**PE O-16:1_16:1**

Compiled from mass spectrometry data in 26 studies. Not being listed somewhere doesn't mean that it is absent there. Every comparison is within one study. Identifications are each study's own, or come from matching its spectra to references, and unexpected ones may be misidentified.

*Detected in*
- MIA PaCa-2 cells (Homo sapiens) | 3 studies
- PANC-1 cells (Homo sapiens) | 2 studies
- 17CM98 cells (Canis lupus familiaris) | 1 study
- Abram cells (Canis lupus familiaris) | 1 study
- Angus cells (Canis lupus familiaris) | 1 study
- Bliley cells (Canis lupus familiaris) | 1 study
- C2 cells (Canis lupus familiaris) | 1 study
- CML10C2 cells (Canis lupus familiaris) | 1 study
- CML6M cells (Canis lupus familiaris) | 1 study
- CMT12 cells (Canis lupus familiaris) | 1 study
- CMT27 cells (Canis lupus familiaris) | 1 study
- CTAC cells (Canis lupus familiaris) | 1 study
- Cindy-HSA cells (Canis lupus familiaris) | 1 study
- D17 cells (Canis lupus familiaris) | 1 study
- DH82 cells (Canis lupus familiaris) | 1 study
- Den-HSA cells (Canis lupus familiaris) | 1 study
- Gracie cells (Canis lupus familiaris) | 1 study
- HMPOS cells (Canis lupus familiaris) | 1 study
- Jones cells (Canis lupus familiaris) | 1 study
- Kinsey cells (Canis lupus familiaris) | 1 study
- Moresco cells (Canis lupus familiaris) | 1 study
- Nike cells (Canis lupus familiaris) | 1 study
- OS24 cells (Canis lupus familiaris) | 1 study
- OSA8 cells (Canis lupus familiaris) | 1 study
- PARKS cells (Canis lupus familiaris) | 1 study
- SB cells (Canis lupus familiaris) | 1 study
- STSA-1 cells (Canis lupus familiaris) | 1 study
- Tyler1 cells (Canis lupus familiaris) | 1 study
- Tyler2 cells (Canis lupus familiaris) | 1 study
- Yamane cells (Canis lupus familiaris) | 1 study
- K562 cells (Homo sapiens) | 1 study
- tongue (Homo sapiens) | 1 study
- blood plasma (Homo sapiens) | 1 study
- A549 cells (Homo sapiens) | 1 study
- A549 cells (Homo sapiens with Rickettsia parkeri) | 1 study
- feces (Homo sapiens) | 1 study
- HCT116 spheroids (Homo sapiens) | 1 study
- HT-29 spheroids (Homo sapiens) | 1 study
- subcutaneous adipocytes (Homo sapiens) | 1 study
- RCC4 cells (Homo sapiens) | 1 study
- dorsolateral prefrontal cortex (Homo sapiens) | 1 study
- adipocyte spheroids (Homo sapiens) | 1 study
- adrenal gland (Mus musculus) | 1 study
- brain (Mus musculus) | 1 study
- brown adipose tissue (Mus musculus) | 1 study
- ear skin (Mus musculus) | 1 study
- eye (Mus musculus) | 1 study
- kidney (Mus musculus) | 1 study
- skeletal muscle (Mus musculus) | 1 study
- white adipose tissue (Mus musculus) | 1 study
- gastroesophageal junction (Mus musculus) | 1 study
- retina (Mus musculus) | 1 study
- lung airways (Mus musculus) | 1 study
- lung (Mus musculus) | 1 study
- lung (Mus musculus with Mycobacterium tuberculosis) | 1 study
- adipose tissue (Mus musculus) | 1 study
- liver (Mus musculus) | 1 study
- CD8+ T cells (Mus musculus) | 1 study
- lung (Rattus norvegicus) | 1 study
- optic chiasm (Xenopus laevis) | 1 study
- optic tectum (Xenopus laevis) | 1 study

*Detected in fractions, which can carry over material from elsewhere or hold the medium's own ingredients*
- SK-MEL-28 cells, extracellular vesicles (Homo sapiens) | 1 study
- skeletal muscle, mitochondria (Mus musculus) | 1 study

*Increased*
- activated OT-I CD8+ T cells from mice expanded in culture; phosphoethanolamine (1 day) vs control medium: 7.4× (n=5)
- activated OT-I CD8+ T cells from mice expanded in culture; phosphoethanolamine (3 days) vs control medium: 9.4× (n=5)
- activated OT-I CD8+ T cells from mice expanded in culture; phosphoethanolamine (5 days) vs control medium: 9.4× (n=5)
- human Panc1 pancreatic ductal adenocarcinoma cells; gemcitabine-resistant vs control: 1.9× (n=3)

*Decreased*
- human K562 cells; 1000 nM methotrexate (24 h) vs vehicle: 1.7× (n=10)
- human MiaPaCa2 pancreatic cancer cells; gemcitabine-resistant vs control: 2.2× (n=3)